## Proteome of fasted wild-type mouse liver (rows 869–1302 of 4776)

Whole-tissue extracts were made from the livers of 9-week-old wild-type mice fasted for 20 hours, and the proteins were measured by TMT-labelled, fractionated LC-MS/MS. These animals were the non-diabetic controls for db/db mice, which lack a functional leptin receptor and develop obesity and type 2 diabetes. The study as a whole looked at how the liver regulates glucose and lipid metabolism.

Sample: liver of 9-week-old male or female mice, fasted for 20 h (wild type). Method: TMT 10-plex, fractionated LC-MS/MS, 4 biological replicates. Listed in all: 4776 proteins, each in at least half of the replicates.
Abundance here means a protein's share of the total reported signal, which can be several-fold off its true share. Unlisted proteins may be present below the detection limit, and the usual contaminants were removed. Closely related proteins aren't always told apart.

| symbol | protein | share (%) |
| --- | --- | --- |
| Apoh | Beta-2-glycoprotein 1 | 0.03 |
| Arf3 | ADP-ribosylation factor 3 | 0.03 |
| Txnrd2 | Thioredoxin reductase 2, mitochondrial | 0.03 |
| Rpl17 | Large ribosomal subunit protein uL22 | 0.03 |
| Zc3hav1 | Zinc finger CCCH-type antiviral protein 1 | 0.03 |
| F2 | Prothrombin | 0.03 |
| Capzb | F-actin-capping protein subunit beta | 0.03 |
| Eps8l2 | Epidermal growth factor receptor kinase substrate 8-like protein 2 | 0.03 |
| Tpd52l2 | Tumor protein D54 | 0.03 |
| Erp44 | Endoplasmic reticulum resident protein 44 | 0.03 |
| Nedd4 | E3 ubiquitin-protein ligase NEDD4 | 0.03 |
| Dbi | Acyl-CoA-binding protein | 0.03 |
| B2m | Beta-2-microglobulin | 0.03 |
| Rps20 | Small ribosomal subunit protein uS10 | 0.03 |
| Ttc39c | Tetratricopeptide repeat protein 39C | 0.03 |
| Mogs | Mannosyl-oligosaccharide glucosidase | 0.03 |
| Ruvbl2 | RuvB-like 2 | 0.03 |
| Sacm1l | Phosphatidylinositol-3-phosphatase SAC1 | 0.03 |
| Atp6v1b2 | V-type proton ATPase subunit B, brain isoform | 0.03 |
| Ugt1a1 | UDP-glucuronosyltransferase 1A1 | 0.029 |
| Eif3e | Eukaryotic translation initiation factor 3 subunit E | 0.029 |
| Cul4a | Cullin-4A | 0.029 |
| Pmm2 | Phosphomannomutase 2 | 0.029 |
| Flot2 | Flotillin-2 | 0.029 |
| Oxsm | 3-oxoacyl-[acyl-carrier-protein] synthase, mitochondrial | 0.029 |
| Tmed10 | Transmembrane emp24 domain-containing protein 10 | 0.029 |
| Slc25a10 | Mitochondrial dicarboxylate carrier | 0.029 |
| Pabpc4 | Polyadenylate-binding protein | 0.029 |
| Hspa4l | Heat shock 70 kDa protein 4L | 0.029 |
| Huwe1 | E3 ubiquitin-protein ligase HUWE1 | 0.029 |
| Mtdh | Protein LYRIC | 0.029 |
| Mpst | 3-mercaptopyruvate sulfurtransferase | 0.029 |
| Atp1b1 | Sodium/potassium-transporting ATPase subunit beta-1 | 0.029 |
| Slmap | Sarcolemmal membrane-associated protein | 0.029 |
| Clu | Clusterin | 0.029 |
| Suclg1 | Succinate--CoA ligase [ADP/GDP-forming] subunit alpha, mitochondrial | 0.029 |
| Myl12b | Myosin regulatory light chain 12B | 0.029 |
| Dsc2 | Desmocollin-2 | 0.029 |
| Eftud2 | 116 kDa U5 small nuclear ribonucleoprotein component | 0.029 |
| Pgls | 6-phosphogluconolactonase | 0.029 |
| Hsd17b8 | (3R)-3-hydroxyacyl-CoA dehydrogenase | 0.029 |
| Ppt1 | Palmitoyl-protein thioesterase 1 | 0.029 |
| Timm44 | Mitochondrial import inner membrane translocase subunit TIM44 | 0.029 |
| Pdhx | Pyruvate dehydrogenase protein X component, mitochondrial | 0.029 |
| Atp5me | ATP synthase F(0) complex subunit e, mitochondrial | 0.029 |
| Cars1 | Cysteine--tRNA ligase, cytoplasmic | 0.029 |
| Timm8a1 | Mitochondrial import inner membrane translocase subunit Tim8 A | 0.029 |
| Skp1 | S-phase kinase-associated protein 1 | 0.029 |
| Safb | Scaffold attachment factor B1 | 0.029 |
| Slc25a20 | Mitochondrial carnitine/acylcarnitine carrier protein | 0.029 |
| Tmpo | Lamina-associated polypeptide 2, isoforms alpha/zeta | 0.029 |
| Tjp2 | Tight junction protein 2 | 0.029 |
| Psma2 | Proteasome subunit alpha type-2 | 0.029 |
| Cyp2c68 | Cytochrome P450, family 2, subfamily c, polypeptide 68 | 0.028 |
| Mtus1 | Microtubule-associated tumor suppressor 1 homolog | 0.028 |
| Psmd6 | 26S proteasome non-ATPase regulatory subunit 6 | 0.028 |
| Naprt | Nicotinate phosphoribosyltransferase | 0.028 |
| Ndufs3 | NADH dehydrogenase [ubiquinone] iron-sulfur protein 3, mitochondrial | 0.028 |
| Ppm1b | Protein phosphatase 1B | 0.028 |
| Rps14 | Small ribosomal subunit protein uS11 | 0.028 |
| Gnb2 | Guanine nucleotide-binding protein G(I)/G(S)/G(T) subunit beta-2 | 0.028 |
| Ctsz | Cathepsin Z | 0.028 |
| Lgmn | Legumain | 0.028 |
| Scpep1 | Retinoid-inducible serine carboxypeptidase | 0.028 |
| Rpl23a | Large ribosomal subunit protein uL23 | 0.028 |
| Glo1 | Lactoylglutathione lyase | 0.028 |
| Actn1 | Alpha-actinin-1 | 0.028 |
| Ddx46 | Probable ATP-dependent RNA helicase DDX46 | 0.028 |
| Mocs1 | Molybdenum cofactor biosynthesis protein 1 | 0.028 |
| Acss3 | Acyl-CoA synthetase short-chain family member 3, mitochondrial | 0.028 |
| Chd4 | Chromodomain-helicase-DNA-binding protein 4 | 0.028 |
| Echdc3 | Enoyl-CoA hydratase domain-containing protein 3, mitochondrial | 0.028 |
| Acss2 | Acetyl-coenzyme A synthetase, cytoplasmic | 0.028 |
| Ddx17 | Probable ATP-dependent RNA helicase DDX17 | 0.028 |
| Mta2 | Metastasis-associated protein MTA2 | 0.028 |
| Ctsd | Cathepsin D | 0.028 |
| Srsf3 | Serine/arginine-rich splicing factor 3 | 0.028 |
| Ahsg | Alpha-2-HS-glycoprotein | 0.028 |
| Top1 | DNA topoisomerase 1 | 0.028 |
| Ndufs2 | NADH dehydrogenase [ubiquinone] iron-sulfur protein 2, mitochondrial | 0.028 |
| Kpnb1 | Importin subunit beta-1 | 0.028 |
| Cnpy2 | Protein canopy homolog 2 | 0.028 |
| Hao1 | 2-Hydroxyacid oxidase 1 | 0.028 |
| Matr3 | Matrin-3 | 0.028 |
| Acad9 | Complex I assembly factor ACAD9, mitochondrial | 0.028 |
| G3bp2 | Ras GTPase-activating protein-binding protein 2 | 0.028 |
| Cyb5a | Cytochrome b5 | 0.028 |
| Rpl34 | Large ribosomal subunit protein eL34 | 0.028 |
| Pycr3 | Pyrroline-5-carboxylate reductase 3 | 0.028 |
| Slc25a11 | Mitochondrial 2-oxoglutarate/malate carrier protein | 0.028 |
| Cdc37 | Hsp90 co-chaperone Cdc37 | 0.027 |
| Glg1 | Golgi apparatus protein 1 | 0.027 |
| Nipsnap3b | Protein NipSnap homolog 3B | 0.027 |
| Rbp4 | Retinol-binding protein 4 | 0.027 |
| Des | Desmin | 0.027 |
| Cmpk1 | UMP-CMP kinase | 0.027 |
| Xpnpep1 | Xaa-Pro aminopeptidase 1 | 0.027 |
| Nsf | Vesicle-fusing ATPase | 0.027 |
| Itih4 | Inter alpha-trypsin inhibitor, heavy chain 4 | 0.027 |
| Psmc1 | 26S proteasome regulatory subunit 4 | 0.027 |
| Pepd | Xaa-Pro dipeptidase | 0.027 |
| Rpl29 | Large ribosomal subunit protein eL29 | 0.027 |
| Ddx39b | Spliceosome RNA helicase Ddx39b | 0.027 |
| Prrc1 | Protein PRRC1 | 0.027 |
| Emc1 | ER membrane protein complex subunit 1 | 0.027 |
| Abcb7 | Iron-sulfur clusters transporter ABCB7, mitochondrial | 0.027 |
| Rab5c | Ras-related protein Rab-5C | 0.027 |
| Urah | 5-hydroxyisourate hydrolase | 0.027 |
| Rps28 | Small ribosomal subunit protein eS28 | 0.027 |
| Jup | Junction plakoglobin | 0.027 |
| Pex1 | Peroxisomal ATPase PEX1 | 0.027 |
| Rpl26 | Large ribosomal subunit protein uL24 | 0.027 |
| Rps21 | Small ribosomal subunit protein eS21 | 0.027 |
| Bsg | Basigin | 0.027 |
| Dnm1l | Dynamin-1-like protein | 0.027 |
| Cyp4v2 | Cytochrome P450 4V2 | 0.027 |
| Amt | Aminomethyltransferase, mitochondrial | 0.027 |
| Arpc5 | Actin-related protein 2/3 complex subunit 5 | 0.027 |
| Hykk | Hydroxylysine kinase | 0.027 |
| Inhca | Inhibitor of carbonic anhydrase | 0.027 |
| Metap1 | Methionine aminopeptidase 1 | 0.027 |
| Npepps | Puromycin-sensitive aminopeptidase | 0.027 |
| Ppa2 | Inorganic pyrophosphatase 2, mitochondrial | 0.027 |
| Ndufa8 | NADH dehydrogenase [ubiquinone] 1 alpha subcomplex subunit 8 | 0.027 |
| Thrap3 | Thyroid hormone receptor-associated protein 3 | 0.027 |
| Mlycd | Malonyl-CoA decarboxylase, mitochondrial | 0.027 |
| Bzw1 | eIF5-mimic protein 2 | 0.027 |
| Cotl1 | Coactosin-like protein | 0.027 |
| Lactb2 | Endoribonuclease LACTB2 | 0.027 |
| Fbl | rRNA 2'-O-methyltransferase fibrillarin | 0.027 |
| Ywhah | 14-3-3 protein eta | 0.027 |
| Scly | Selenocysteine lyase | 0.027 |
| Celf1 | CUGBP Elav-like family member 1 | 0.027 |
| Coro7 | Coronin-7 | 0.026 |
| Eif4g2 | Eukaryotic translation initiation factor 4 gamma 2 | 0.026 |
| Ndufs8 | NADH dehydrogenase [ubiquinone] iron-sulfur protein 8, mitochondrial | 0.026 |
| Prpf19 | Pre-mRNA-processing factor 19 | 0.026 |
| U2af2 | Splicing factor U2AF 65 kDa subunit | 0.026 |
| Picalm | Phosphatidylinositol-binding clathrin assembly protein | 0.026 |
| Slc25a1 | Tricarboxylate transport protein, mitochondrial | 0.026 |
| Acin1 | Apoptotic chromatin condensation inducer in the nucleus | 0.026 |
| Stoml2 | Stomatin-like protein 2, mitochondrial | 0.026 |
| Cpq | Carboxypeptidase Q | 0.026 |
| Ddi2 | Protein DDI1 homolog 2 | 0.026 |
| Urad | 2-oxo-4-hydroxy-4-carboxy-5-ureidoimidazoline decarboxylase | 0.026 |
| Man2b1 | Lysosomal alpha-mannosidase | 0.026 |
| Endog | Endonuclease G, mitochondrial | 0.026 |
| Rab1a | Ras-related protein Rab-1A | 0.026 |
| Wars1 | Tryptophan--tRNA ligase, cytoplasmic | 0.026 |
| Atxn2 | Ataxin-2 | 0.026 |
| Clint1 | Clathrin interactor 1 | 0.026 |
| Csrp3 | Cysteine and glycine-rich protein 3 | 0.026 |
| Dhrs1 | Dehydrogenase/reductase SDR family member 1 | 0.026 |
| Ttpa | Alpha-tocopherol transfer protein | 0.026 |
| Larp4 | La-related protein 4 | 0.026 |
| Rhoa | Transforming protein RhoA | 0.026 |
| Gaa | Lysosomal alpha-glucosidase | 0.026 |
| Tubb2a | Tubulin beta-2A chain | 0.026 |
| Epb41 | Protein 4.1 | 0.026 |
| Glyctk | Glycerate kinase | 0.026 |
| Bckdhb | 2-oxoisovalerate dehydrogenase subunit beta, mitochondrial | 0.026 |
| Cyp4a12a | Cytochrome P450 4A12A | 0.026 |
| Lrpap1 | Alpha-2-macroglobulin receptor-associated protein | 0.026 |
| Txnl1 | Thioredoxin-like protein 1 | 0.026 |
| Adsl | Adenylosuccinate lyase | 0.026 |
| Gorasp2 | Golgi reassembly-stacking protein 2 | 0.026 |
| Cyp2j5 | Cytochrome P450 2J5 | 0.026 |
| Arhgef12 | Rho guanine nucleotide exchange factor 12 | 0.025 |
| Rpl11 | Large ribosomal subunit protein uL5 | 0.025 |
| Prps1l3 | Ribose-phosphate diphosphokinase | 0.025 |
| Apool | MICOS complex subunit Mic27 | 0.025 |
| Cops2 | COP9 signalosome complex subunit 2 | 0.025 |
| Srrt | Serrate RNA effector molecule homolog | 0.025 |
| Pmpcb | Mitochondrial-processing peptidase subunit beta | 0.025 |
| Dtx3l | E3 ubiquitin-protein ligase DTX3L | 0.025 |
| Nans | N-acetylneuraminate-9-phosphate synthase | 0.025 |
| Sec22b | Vesicle-trafficking protein SEC22b | 0.025 |
| Nudc | Nuclear migration protein nudC | 0.025 |
| Ttc36 | Tetratricopeptide repeat protein 36 | 0.025 |
| Pafah1b1 | Platelet-activating factor acetylhydrolase IB subunit beta | 0.025 |
| Usp14 | Ubiquitin carboxyl-terminal hydrolase 14 | 0.025 |
| Rab8a | Ras-related protein Rab-8A | 0.025 |
| Plxnb2 | Plexin-B2 | 0.025 |
| Uba2 | SUMO-activating enzyme subunit 2 | 0.025 |
| Acy3 | N-acyl-aromatic-L-amino acid amidohydrolase (carboxylate-forming) | 0.025 |
| Poldip2 | Polymerase delta-interacting protein 2 | 0.025 |
| Raly | RNA-binding protein Raly | 0.025 |
| Ctsh | Pro-cathepsin H | 0.025 |
| Rpl32 | Large ribosomal subunit protein eL32 | 0.025 |
| Strap | Serine-threonine kinase receptor-associated protein | 0.025 |
| Agmat | Guanidino acid hydrolase, mitochondrial | 0.025 |
| Abcf1 | ATP-binding cassette sub-family F member 1 | 0.025 |
| Sec63 | Translocation protein SEC63 homolog | 0.025 |
| Ccs | Copper chaperone for superoxide dismutase | 0.025 |
| Lsr | Lipolysis-stimulated lipoprotein receptor | 0.025 |
| Phf5a | PHD finger-like domain-containing protein 5A | 0.025 |
| Eif3h | Eukaryotic translation initiation factor 3 subunit H | 0.025 |
| Idh3g | Isocitrate dehydrogenase [NAD] subunit gamma 1, mitochondrial | 0.025 |
| Cbr4 | 3-oxoacyl-[acyl-carrier-protein] reductase | 0.025 |
| Tmed2 | Transmembrane emp24 domain-containing protein 2 | 0.025 |
| Pnn | Pinin | 0.025 |
| Ahcyl1 | S-adenosylhomocysteine hydrolase-like protein 1 | 0.025 |
| Tnks1bp1 | 182 kDa tankyrase-1-binding protein | 0.025 |
| Hsdl2 | Hydroxysteroid dehydrogenase-like protein 2 | 0.025 |
| Rmdn1 | Regulator of microtubule dynamics protein 1 | 0.025 |
| Ces2a | Pyrethroid hydrolase Ces2a | 0.025 |
| Itga1 | Integrin alpha-1 | 0.025 |
| Ythdf3 | YTH domain-containing family protein 3 | 0.025 |
| Gnai2 | Guanine nucleotide-binding protein G(i) subunit alpha-2 | 0.025 |
| Lrba | Lipopolysaccharide-responsive and beige-like anchor protein | 0.024 |
| Scfd1 | Sec1 family domain-containing protein 1 | 0.024 |
| Ap2a1 | AP-2 complex subunit alpha-1 | 0.024 |
| Mup8 | Major urinary protein 8 | 0.024 |
| Igtp | Immunity-related GTPase family M protein 3 | 0.024 |
| Pdxdc1 | Pyridoxal-dependent decarboxylase domain-containing protein 1 | 0.024 |
| Selenoo | Protein adenylyltransferase SelO, mitochondrial | 0.024 |
| Nolc1 | Nucleolar and coiled-body phosphoprotein 1 | 0.024 |
| Eif3d | Eukaryotic translation initiation factor 3 subunit D | 0.024 |
| Cul2 | Cullin-2 | 0.024 |
| Tinagl1 | Tubulointerstitial nephritis antigen-like | 0.024 |
| Serpinb6 | Serpin B6 | 0.024 |
| Vps36 | Vacuolar protein-sorting-associated protein 36 | 0.024 |
| Shpk | Sedoheptulokinase | 0.024 |
| Pbld2 | Phenazine biosynthesis-like domain-containing protein 2 | 0.024 |
| Asph | Aspartyl/asparaginyl beta-hydroxylase | 0.024 |
| Acsf3 | Malonate--CoA ligase ACSF3, mitochondrial | 0.024 |
| Rab7a | Ras-related protein Rab-7a | 0.024 |
| Naxe | NAD(P)H-hydrate epimerase | 0.024 |
| Nme2 | Nucleoside diphosphate kinase B | 0.024 |
| Nsfl1c | NSFL1 cofactor p47 | 0.024 |
| Ywhaq | 14-3-3 protein theta | 0.024 |
| Zfyve1 | Zinc finger FYVE domain-containing protein 1 | 0.024 |
| Ctsa | Lysosomal protective protein | 0.024 |
| Cse1l | Exportin-2 | 0.024 |
| Clpx | ATP-dependent clpX-like chaperone, mitochondrial | 0.024 |
| Rabggta | Geranylgeranyl transferase type-2 subunit alpha | 0.024 |
| Uqcrh | Cytochrome b-c1 complex subunit 6, mitochondrial | 0.024 |
| Hnrnpa0 | Heterogeneous nuclear ribonucleoprotein A0 | 0.024 |
| Prrc2c | Protein PRRC2C | 0.024 |
| Api5 | Apoptosis inhibitor 5 | 0.024 |
| Ahsa1 | Activator of 90 kDa heat shock protein ATPase homolog 1 | 0.024 |
| Ehd1 | EH domain-containing protein 1 | 0.024 |
| Rnf213 | E3 ubiquitin-protein ligase RNF213 | 0.024 |
| Tnxb | Tenascin XB | 0.024 |
| Pfkl | ATP-dependent 6-phosphofructokinase, liver type | 0.023 |
| Epn1 | Epsin-1 | 0.023 |
| Septin2 | Septin-2 | 0.023 |
| Plpbp | Pyridoxal phosphate homeostasis protein | 0.023 |
| Vapa | Vesicle-associated membrane protein-associated protein A | 0.023 |
| Eif3f | Eukaryotic translation initiation factor 3 subunit F | 0.023 |
| Pcdh1 | Protocadherin 1 | 0.023 |
| Srsf6 | Serine/arginine-rich splicing factor 6 | 0.023 |
| Samm50 | Sorting and assembly machinery component 50 homolog | 0.023 |
| Cpne3 | Copine-3 | 0.023 |
| Stab2 | Stabilin-2 | 0.023 |
| Ndufv2 | NADH dehydrogenase [ubiquinone] flavoprotein 2, mitochondrial | 0.023 |
| Ambp | Protein AMBP | 0.023 |
| Slc26a1 | Sulfate anion transporter 1 | 0.023 |
| Baat | Bile acid-CoA:amino acid N-acyltransferase | 0.023 |
| Ilk | Scaffold protein ILK | 0.023 |
| Tpmt | Thiopurine S-methyltransferase | 0.023 |
| C8a | Complement component C8 alpha chain | 0.023 |
| Hdhd3 | Haloacid dehalogenase-like hydrolase domain-containing protein 3 | 0.023 |
| Clta | Clathrin light chain A | 0.023 |
| Mrps26 | Small ribosomal subunit protein mS26 | 0.023 |
| Tmod3 | Tropomodulin-3 | 0.023 |
| Ppp1r7 | Protein phosphatase 1 regulatory subunit 7 | 0.023 |
| Slc2a2 | Solute carrier family 2, facilitated glucose transporter member 2 | 0.023 |
| Srrm2 | Serine/arginine repetitive matrix protein 2 | 0.023 |
| Gpam | Glycerol-3-phosphate acyltransferase 1, mitochondrial | 0.023 |
| Ndufs4 | NADH dehydrogenase [ubiquinone] iron-sulfur protein 4, mitochondrial | 0.023 |
| Serpinb1a | Leukocyte elastase inhibitor A | 0.023 |
| Sar1b | Small COPII coat GTPase SAR1B | 0.023 |
| Cyb5b | Cytochrome b5 type B | 0.023 |
| Aimp1 | Aminoacyl tRNA synthase complex-interacting multifunctional protein 1 | 0.023 |
| Arpc1a | Actin-related protein 2/3 complex subunit 1A | 0.023 |
| Septin7 | Septin-7 | 0.023 |
| Akr1b1 | Aldo-keto reductase family 1 member B1 | 0.023 |
| Ndufa5 | NADH dehydrogenase [ubiquinone] 1 alpha subcomplex subunit 5 | 0.023 |
| Adhfe1 | Hydroxyacid-oxoacid transhydrogenase, mitochondrial | 0.023 |
| Arpc1b | Actin-related protein 2/3 complex subunit 1B | 0.023 |
| Pcyox1 | Prenylcysteine oxidase 1 | 0.023 |
| Hint2 | Adenosine 5'-monophosphoramidase HINT2 | 0.023 |
| Itpr1 | Inositol 1,4,5-trisphosphate-gated calcium channel ITPR1 | 0.023 |
| Erp29 | Endoplasmic reticulum resident protein 29 | 0.023 |
| Hsd17b12 | Very-long-chain 3-oxoacyl-CoA reductase | 0.022 |
| Crat | Carnitine O-acetyltransferase | 0.022 |
| Mov10 | Putative helicase MOV-10 | 0.022 |
| Rpl9 | Large ribosomal subunit protein uL6 | 0.022 |
| Pm20d1 | N-fatty-acyl-amino acid synthase/hydrolase PM20D1 | 0.022 |
| Cyp2d22 | Cytochrome P450 | 0.022 |
| Fdps | Farnesyl pyrophosphate synthase | 0.022 |
| Ccar1 | Cell division cycle and apoptosis regulator protein 1 | 0.022 |
| Gdi1 | Rab GDP dissociation inhibitor alpha | 0.022 |
| Eif1a | Eukaryotic translation initiation factor 1A | 0.022 |
| Rpl23 | Large ribosomal subunit protein uL14 | 0.022 |
| Atp5f1e | ATP synthase F(1) complex subunit epsilon, mitochondrial | 0.022 |
| Gsdmd | Gasdermin-D | 0.022 |
| Rpl8 | Large ribosomal subunit protein uL2 | 0.022 |
| Psmb6 | Proteasome subunit beta type-6 | 0.022 |
| Nup93 | Nuclear pore complex protein Nup93 | 0.022 |
| Vti1b | Vesicle transport through interaction with t-SNAREs homolog 1B | 0.022 |
| Fubp3 | Far upstream element (FUSE)-binding protein 3 | 0.022 |
| Coq9 | Ubiquinone biosynthesis protein COQ9, mitochondrial | 0.022 |
| Mettl26 | Methyltransferase-like 26 | 0.022 |
| Supt5h | Transcription elongation factor SPT5 | 0.022 |
| Tra2b | Transformer-2 protein homolog beta | 0.022 |
| Trnt1 | CCA tRNA nucleotidyltransferase 1, mitochondrial | 0.022 |
| Rab10 | Ras-related protein Rab-10 | 0.022 |
| Stat3 | Signal transducer and activator of transcription 3 | 0.022 |
| Psmd8 | 26S proteasome non-ATPase regulatory subunit 8 | 0.022 |
| Coq6 | Ubiquinone biosynthesis monooxygenase COQ6, mitochondrial | 0.022 |
| Vps13c | Intermembrane lipid transfer protein VPS13C | 0.022 |
| Acaa1a | 3-ketoacyl-CoA thiolase A, peroxisomal | 0.022 |
| Ddrgk1 | DDRGK domain-containing protein 1 | 0.022 |
| Alas1 | 5-aminolevulinate synthase, non-specific, mitochondrial | 0.022 |
| Abcc3 | ATP-binding cassette sub-family C member 3 | 0.022 |
| Hmgb1 | High mobility group protein B1 | 0.022 |
| Cfi | Complement factor I | 0.022 |
| Usp4 | Ubiquitin carboxyl-terminal hydrolase 4 | 0.022 |
| Ociad1 | OCIA domain-containing protein 1 | 0.022 |
| Mydgf | Myeloid-derived growth factor | 0.022 |
| Gps1 | COP9 signalosome complex subunit 1 | 0.022 |
| Apoa2 | Apolipoprotein A-II | 0.022 |
| Ddx6 | Probable ATP-dependent RNA helicase DDX6 | 0.022 |
| Rigi | Antiviral innate immune response receptor RIG-I | 0.022 |
| Grb14 | Growth factor receptor-bound protein 14 | 0.022 |
| Mri1 | Methylthioribose-1-phosphate isomerase | 0.022 |
| Ndufb10 | NADH dehydrogenase [ubiquinone] 1 beta subcomplex subunit 10 | 0.022 |
| Myh14 | Myosin-14 | 0.022 |
| Hp | Haptoglobin | 0.022 |
| Insr | Insulin receptor | 0.022 |
| Anp32a | Acidic leucine-rich nuclear phosphoprotein 32 family member A | 0.021 |
| Gda | Guanine deaminase | 0.021 |
| Ppif | Peptidyl-prolyl cis-trans isomerase F, mitochondrial | 0.021 |
| Flii | Protein flightless-1 homolog | 0.021 |
| Fkbp15 | FK506-binding protein 15 | 0.021 |
| Rbbp4 | Histone-binding protein RBBP4 | 0.021 |
| Slc25a12 | Electrogenic aspartate/glutamate antiporter SLC25A12, mitochondrial | 0.021 |
| Ap1g1 | AP-1 complex subunit gamma-1 | 0.021 |
| Ctsl | Procathepsin L | 0.021 |
| Anp32b | Acidic leucine-rich nuclear phosphoprotein 32 family member B | 0.021 |
| Psmb8 | Proteasome subunit beta type-8 | 0.021 |
| Rpl21 | Large ribosomal subunit protein eL21 | 0.021 |
| Pfas | Phosphoribosylformylglycinamidine synthase | 0.021 |
| Sec61a1 | Protein transport protein Sec61 subunit alpha isoform 1 | 0.021 |
| Spag9 | C-Jun-amino-terminal kinase-interacting protein 4 | 0.021 |
| Snx5 | Sorting nexin-5 | 0.021 |
| Anxa11 | Annexin A11 | 0.021 |
| Dnaja2 | DnaJ homolog subfamily A member 2 | 0.021 |
| Rmdn3 | Regulator of microtubule dynamics protein 3 | 0.021 |
| Pxn | Paxillin | 0.021 |
| Naa15 | N-alpha-acetyltransferase 15, NatA auxiliary subunit | 0.021 |
| Arglu1 | Arginine and glutamate-rich protein 1 | 0.021 |
| Golga2 | Golgin subfamily A member 2 | 0.021 |
| Nat8f2 | N-acetyltransferase family 8 member 2 | 0.021 |
| Esrp2 | Epithelial splicing regulatory protein 2 | 0.021 |
| Cmas | N-acylneuraminate cytidylyltransferase | 0.021 |
| Psmb4 | Proteasome subunit beta type-4 | 0.021 |
| Nop58 | Nucleolar protein 58 | 0.021 |
| Arpc3 | Actin-related protein 2/3 complex subunit 3 | 0.021 |
| Upb1 | Beta-ureidopropionase | 0.021 |
| Lpp | Lipoma-preferred partner homolog | 0.021 |
| Stat1 | Signal transducer and activator of transcription 1 | 0.021 |
| Ndufa12 | NADH dehydrogenase [ubiquinone] 1 alpha subcomplex subunit 12 | 0.021 |
| Tpm4 | Tropomyosin alpha-4 chain | 0.021 |
| Rangap1 | Ran GTPase-activating protein 1 | 0.021 |
| Rock1 | Rho-associated protein kinase 1 | 0.021 |
| Elavl1 | ELAV-like protein 1 | 0.021 |
| Pdxk | Pyridoxal kinase | 0.021 |
| Tmlhe | Trimethyllysine dioxygenase, mitochondrial | 0.021 |
| Parp9 | Protein mono-ADP-ribosyltransferase PARP9 | 0.021 |
| Cfb | Complement factor B | 0.021 |
| Faah | Fatty-acid amide hydrolase 1 | 0.021 |
| Cdk5rap3 | CDK5 regulatory subunit-associated protein 3 | 0.021 |
| Gale | UDP-glucose 4-epimerase | 0.021 |
| Fahd1 | Oxaloacetate tautomerase FAHD1, mitochondrial | 0.021 |
| Sec16b | Protein transport protein Sec16B | 0.021 |
| Ces1c | Carboxylesterase 1C | 0.021 |
| Psmd5 | 26S proteasome non-ATPase regulatory subunit 5 | 0.021 |
| Hrg | Histidine-rich glycoprotein | 0.021 |
| Ran | GTP-binding nuclear protein Ran | 0.021 |
| Atxn2l | Ataxin-2-like protein | 0.021 |
| Arpc4 | Actin-related protein 2/3 complex subunit 4 | 0.021 |
| Ube2n | Ubiquitin-conjugating enzyme E2 N | 0.02 |
| Auh | Methylglutaconyl-CoA hydratase, mitochondrial | 0.02 |
| Top2b | DNA topoisomerase 2-beta | 0.02 |
| Gstm7 | Glutathione S-transferase Mu 7 | 0.02 |
| Lrrc47 | Leucine-rich repeat-containing protein 47 | 0.02 |
| Ppm1a | Protein phosphatase 1A | 0.02 |
| Ap1b1 | AP-1 complex subunit beta-1 | 0.02 |
| Hebp1 | Heme-binding protein 1 | 0.02 |
| Rpl35a | Large ribosomal subunit protein eL33 | 0.02 |
| Tardbp | TAR DNA-binding protein 43 | 0.02 |
| Sec13 | Protein SEC13 homolog | 0.02 |
| Ap2m1 | AP-2 complex subunit mu | 0.02 |
| Palmd | Palmdelphin | 0.02 |
| Ca2 | Carbonic anhydrase 2 | 0.02 |
| Capn2 | Calpain-2 catalytic subunit | 0.02 |
| Rps17 | Small ribosomal subunit protein eS17 | 0.02 |
| Slk | STE20-like serine/threonine-protein kinase | 0.02 |
| Plin3 | Perilipin-3 | 0.02 |
| Gimap4 | GTPase IMAP family member 4 | 0.02 |
| Dera | Deoxyribose-phosphate aldolase | 0.02 |
| Adss1 | Adenylosuccinate synthetase isozyme 1 | 0.02 |
| Tmem30a | Cell cycle control protein 50A | 0.02 |
| Mbl2 | Mannose-binding protein C | 0.02 |
| Ptges3 | Prostaglandin E synthase 3 | 0.02 |
| Rpl27 | Large ribosomal subunit protein eL27 | 0.02 |
| Bag6 | Large proline-rich protein BAG6 | 0.02 |
| Pcbp2 | Poly(rC)-binding protein 2 | 0.02 |
| Pigr | Polymeric immunoglobulin receptor | 0.02 |
| Twf1 | Twinfilin-1 | 0.02 |
| Txnrd1 | Thioredoxin reductase 1, cytoplasmic | 0.02 |
| Aacs | Acetoacetyl-CoA synthetase | 0.02 |
| Cisd1 | CDGSH iron-sulfur domain-containing protein 1 | 0.02 |
| Psmb7 | Proteasome subunit beta type-7 | 0.02 |
| Klc4 | Kinesin light chain 4 | 0.02 |
| Czib | CXXC motif containing zinc binding protein | 0.02 |
| Ca5a | Carbonic anhydrase 5A, mitochondrial | 0.02 |
| Thnsl2 | Threonine synthase-like 2 | 0.02 |
| Rpl24 | Large ribosomal subunit protein eL24 | 0.02 |
| Cryl1 | Lambda-crystallin homolog | 0.02 |
| Uqcrq | Cytochrome b-c1 complex subunit 8 | 0.02 |
| Stau1 | Double-stranded RNA-binding protein Staufen homolog 1 | 0.02 |
| Ranbp1 | Ran-specific GTPase-activating protein | 0.02 |
| Acp6 | Lysophosphatidic acid phosphatase type 6 | 0.02 |
| Ankfy1 | Rabankyrin-5 | 0.02 |
| Mmaa | Methylmalonic aciduria type A homolog, mitochondrial | 0.02 |
| Thop1 | Thimet oligopeptidase | 0.02 |
| Aldoc | Fructose-bisphosphate aldolase C | 0.02 |
| Ruvbl1 | RuvB-like 1 | 0.02 |
| Prkar1a | cAMP-dependent protein kinase type I-alpha regulatory subunit | 0.02 |
| Rnpep | Aminopeptidase B | 0.02 |